# grhpr.2.L, LOC398508 protein, Xenopus laevis

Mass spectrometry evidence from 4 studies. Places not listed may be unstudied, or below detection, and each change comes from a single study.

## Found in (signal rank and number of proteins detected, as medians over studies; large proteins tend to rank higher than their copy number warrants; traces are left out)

  animal cap blastomeres  rank 49 of 740 (1 study)
  blastomeres  rank 41 of 100 (1 study)

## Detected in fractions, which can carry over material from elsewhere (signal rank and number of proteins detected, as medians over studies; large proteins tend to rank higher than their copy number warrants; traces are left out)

  D11 blastomere, aspirated subcellular portion  rank 30 of 1200 (1 study)
  egg extract, sucrose gradient fraction  rank 540 of 2000 (1 study)